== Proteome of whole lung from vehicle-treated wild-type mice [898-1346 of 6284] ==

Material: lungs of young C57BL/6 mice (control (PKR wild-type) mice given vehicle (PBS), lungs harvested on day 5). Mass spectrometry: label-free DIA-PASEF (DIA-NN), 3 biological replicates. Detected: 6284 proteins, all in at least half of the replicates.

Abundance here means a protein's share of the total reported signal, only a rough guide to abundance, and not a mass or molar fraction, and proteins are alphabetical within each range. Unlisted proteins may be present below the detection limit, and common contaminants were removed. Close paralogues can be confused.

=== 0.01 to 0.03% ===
Abcf2; Ablim1; Ablim3; Acaca; Acadm; Acadsb; Acbd3; Acin1; Aco1; Acot2; Acsf2; Acss1; Actl6a; Add1; Adgrf5; Adh5; Agfg1; Ahnak2; Aip; Ak1; Akap5; Alad; Aldh1l1; Aldh4a1; Aldh7a1; Alyref.
Anp32b; Ap1m1; Ap2a1; Apoe; Appl1; Arf4; Arf5; Arhgef1; Arhgef7; Arpc2; Arpin; Arpp19; Ash2l; Atic; Atp1b3; Atp2a2; Atp2a3; Atp5if1; Atp5pb; Atp5pd; Bag6; Bcat2; Bckdha; Bles03; Bltp1; Bpnt1.
Btf3l4; Ca4; Cadm1; Camp; Canx; Capns1; Capzb; Carhsp1; Ccdc22; Cct7; Cd2ap; Cd34; Cd47; Cdc42ep1; Cdc42ep4; Cdh13; Cdv3; Celf2; Cep131; Cfh; Chmp4b; Ckap4; Clip1; Cnn2; Col6a2; Col6a3.
Copg1; Cops2; Cops4; Coro7; Cox6c; Cox7a2; Cpsf1; Cpt2; Cryl1; Csad; Cycs; Cyfip1; Cyrib; Cyth3; Dbnl; Dbt; Dctn3; Ddah2; Ddi2; Ddx1; Dld; Dlg1; Dmd; Dnajb11; Dnttip2; Dpp7.
Dsp; Dtd2; Ece1; Ech1; Efemp2; Efhd2; Eftud2; Egfr; Eif2s1; Eif3b; Eif4a1; Eif4a3; Eif4g1; Eif5; Eml1; Eml2; Endod1; Enpp4; Epcam; Erp44; Esd; Etfdh; Fah; FAM120A; Fgf1; Fhod1.
Flii; Flnc; Flot1; Fmo1; Fus; Gatd1; Gbe1; Gbp7; Gcdh; Glg1; Gm2a; Gna11; Gnai3; Gnao1; Gnaq; Golga2; Gpd1; Gpt; Gpx4; Grpel1; Gsr; Gstm5; Gstt3; H2-K1; H3c1/H3c2/H3-3a; Hcls1.
Hdhd2; Hdlbp; Hgs; Hint1; Hip1; Hip1r; Hnrnpul2; Homer3; Hook3; Hp; Hpgd; Hras; Hsd17b11; Hsd17b8; Hspa12b; Huwe1; Iars2; Ide; Idh3g; Ighm; Igkv1-117; Ilf3; Isg15; Itga8; Ivd; Jcad.
Jup; Klc1; Kyat1; Lama3; Lamb2; Lamb3; Lamp2; Lars1; Lbh; Lbr; Lcn2; Ldb3; Lgmn; Lima1; Lin7c; Lman2; Lrba; Lrrc47; Lsp1; Luc7l2; Lypla2; Mab21l4; Magi3; Maoa; Map3k20; Map4.
Mapk3; Mapre1; Mcts1; Mecr; Mme; Mmrn2; Mpp2; Mri1; Msra; Mta2; Mtdh; Mug1; Mup2; Myg1; Myl3; Myo18a; Myo1d; Myom1; Naaa; Naca; Naga; Nagk; Nap1l1; Nck1; Ndufa10; Ndufa13.
Ndufa9; Ndufc2; Ndufs2; Ndufv1; Ndufv3; Nexn; Nherf1; Nhp2; Niban1; Nipsnap3b; Nisch; Npnt; Nubp2; Nudt21; Nup155; Nup85; Oga; Ola1; Orm1; Pa2g4; Pafah1b1; Pals1; Park7; Pcdh1; Pcdhgc3; Pck2.
Pcmt1; Pcyox1l; Pdia4; Pdlim3; Pdxdc1; Pecam1; Pfas; Pfkl; Pgm1; Pgm2; Pgs1; Phpt1; Picalm; Pik3r1; Plin3; Pnkp; Polr2i; Ppa2; Ppp1cc; Ppp1r12c; Ppp1r14a; Ppp3r1; Ppp5c; Prkaa1; Prkaca; Prkar1a.
Prkar2a; Prpsap1; Prpsap2; Psmb3; Psmb4; Psmb8; Psmb9; Psmc1; Psmc2; Psmc4; Psmc6; Psmd12; Psmd2; Psmd3; Psmd5; Psmd7; Psmd8; Psmd9; Psme2; Pspc1; Ptgfrn; Ptgr2; Ptgr3; Ptma; Ptpn6; Q91V76 (Ester hydrolase C11orf54 homolog).
Qars1; Qsox1; Rab11fip1; Rab2a; Rab5b; Rab5c; Rab8a; Rab8b; Rars1; Raver1; Rbbp4; Rbbp9; Rbm3; Rbm39; Rbms2; Rbpms; Rcc2; Rgcc; Rnpep; Rock2; Rpl11; Rpl13; Rpl18; Rpl19; Rpl22; Rpl27.
Rpl30; Rpl4; Rpl9; Rpn2; Rprd1b; Rps14; Rps19; Rps2; Rps24; Rps27; Rps27l; Rps6ka1; Ruvbl1; S100a13; Sarnp; Scfd1; Scrib; Scrn1; Scrn2; Sec14l4; Sec24b; Sec31a; Septin8; Serpinc1; Serping1; Sf1.
Sf3b1; Sf3b3; Sfxn3; Sgsh; Shank3; Sipa1; Sirt2; Skp1; Slc25a10; Slc25a11; Slc3a2; Slc44a2; Slco2a1; Slfn5; Smap1; Smarce1; Snrpa; Snrpg; Sntb1; Snx2; Sort1; Sp100; Sparcl1; Spta1; Sqor; Src.
Srp14; Srrm2; Srsf9; Ssr4; Ssrp1; St13; Stat1; Stat3; Stim1; Strap; Strn3; Stub1; Suclg1; Suclg2; Sumo2; Svil; Swap70; Synm; Taok3; Tars1; Tbcb; Tbcel; Tfg; Thbs1; Thop1; Tmed5.
Tmed7; Tmem43; Tmod2; Tnnc1; Tns3; Tnxb; Tpr; Tra2a; Trap1; Trappc4; Trim2; Trim3; Trip10; Tspan8; Ttll12; Tubb2b; Txnl1; Uap1l1; Ube2i; Ube2m; Uggt1; Ugt1a6; Upp1; Uso1; Usp14; Vasp.
Vps26b; Vtn; Wasf2; Wdr11; Wdr37; Ybx1; Yy1.